pta (Phosphate acetyltransferase), Pseudomonas aeruginosa

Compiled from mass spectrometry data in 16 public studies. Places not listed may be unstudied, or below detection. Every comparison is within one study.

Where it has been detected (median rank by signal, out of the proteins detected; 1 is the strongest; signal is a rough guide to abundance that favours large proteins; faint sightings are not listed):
cultured cells (Pseudomonas aeruginosa with Pseudomonas phage WCHPA-P1) | no. 380 of 3400 (1 study)
cultured cells | no. 700 of 2800 (14 studies, middle half 550 to 880)
cultured cells (Pseudomonas aeruginosa with Pseudomonas phage phiKZ) | no. 1000 of 3000 (2 studies, 760 to 1300)
intracellular in epithelial cells (Pseudomonas aeruginosa with Homo sapiens) | no. 1500 of 4200 (1 study)

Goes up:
oxaborole-resistant mutant 10 vs wild type — Pseudomonas aeruginosa cultured in LB medium to early stationary phase — 1.7x (n=4)
oxaborole-resistant mutant 11 vs wild type — Pseudomonas aeruginosa cultured in LB medium to early stationary phase — 1.6x (n=4)

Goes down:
carbenicillin (4 h) vs untreated 4 h control — Pseudomonas aeruginosa clinical isolate LESB58 grown in cation-adjusted Mueller-Hinton broth — 1.8x (n=4)